# Vitis vinifera VIT_05s0020g02850 (Type II peroxiredoxin F)

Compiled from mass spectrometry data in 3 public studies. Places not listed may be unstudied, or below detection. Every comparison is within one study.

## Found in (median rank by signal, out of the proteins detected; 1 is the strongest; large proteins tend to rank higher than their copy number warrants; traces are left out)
• berry skin (Vitis vinifera with Vitis labrusca) — #100 of 820 (1 study)
• leaf — #270 of 2900 (1 study)
• leaf (Vitis vinifera with Grapevine red blotch virus) — #280 of 3000 (1 study)
• leaf petiole — #350 of 3900 (1 study)
• leaf petiole (Vitis vinifera with Grapevine red blotch virus) — #360 of 4000 (1 study)
• young leaf — #360 of 2400 (1 study)
• young leaf (Vitis vinifera with Grapevine red blotch virus) — #370 of 2400 (1 study)
• berry skin — #360 of 1000 (1 study)
• berry skin (Vitis vinifera with Vitis berlandieri with Vitis riparia) — #490 of 1000 (1 study)
• berry mesocarp — #630 of 1400 (1 study)

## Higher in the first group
• berry mesocarp of Niagara Rosada grapevine; post-veraison vs pre-veraison: 1.7-fold (n=3)
• berry mesocarp of Niagara Rosada grapevine; post-veraison vs veraison: 1.5-fold (n=3)